## Mus musculus Vsig1 – V-set and immunoglobulin domain-containing protein 1

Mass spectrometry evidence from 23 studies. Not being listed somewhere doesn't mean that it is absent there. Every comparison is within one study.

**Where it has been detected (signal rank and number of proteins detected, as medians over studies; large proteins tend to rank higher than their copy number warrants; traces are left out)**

- pancreatic cancer cells [no. 360 of 7100 (1 study)]
- gastric epithelial cells [no. 710 of 4400 (1 study)]
- Hepa 1-6 cells [no. 780 of 4500 (1 study)]
- stomach [no. 1500 of 7700 (3 studies, 620 to 2800)]
- AML12 cells [no. 1700 of 4100 (3 studies, 820 to 3400)]
- colon [no. 2500 of 7500 (1 study)]
- testis [no. 2200 of 5900 (7 studies, 1700 to 2900)]
- iKras PDAC cells [no. 2400 of 5100 (1 study)]
- intestinal epithelial cells [no. 4600 of 7300 (1 study)]
- colon epithelial cells [no. 5200 of 7700 (1 study)]

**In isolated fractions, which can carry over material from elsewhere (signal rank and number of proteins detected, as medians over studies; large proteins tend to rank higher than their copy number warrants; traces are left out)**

- pancreatic cancer cells, cell surface [no. 26 of 590 (1 study)]

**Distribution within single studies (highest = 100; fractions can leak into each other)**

- stomach 100

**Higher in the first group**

- wild-type C. rodentium-attached cells (6 dpi) vs uninfected — EpCAM+ colonic epithelial cells sorted from distal colon of C57BL/6 mice — 2.4-fold (n=3)
- CRM12 C. rodentium-attached cells (6 dpi) vs uninfected — EpCAM+ colonic epithelial cells sorted from distal colon of C57BL/6 mice — 2.1-fold (n=3)
- wild-type Citrobacter rodentium infection vs uninfected — intestinal epithelial cells isolated from the colon of mice — 1.6-fold (n=2)